GFPT1, glutamine--fructose-6-phosphate transaminase (isomerizing) in Salmo salar

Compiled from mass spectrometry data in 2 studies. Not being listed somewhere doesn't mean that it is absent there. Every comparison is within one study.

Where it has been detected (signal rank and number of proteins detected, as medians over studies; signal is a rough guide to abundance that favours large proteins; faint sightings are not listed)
skin mucus; rank 420 of 860 (1 study)
medulla oblongata; rank 1600 of 9100 (1 study)
optic tectum; rank 1900 of 9400 (1 study)
telencephalon; rank 2100 of 9700 (1 study)
pituitary gland; rank 2300 of 9400 (1 study)
cerebellum; rank 2500 of 9300 (1 study)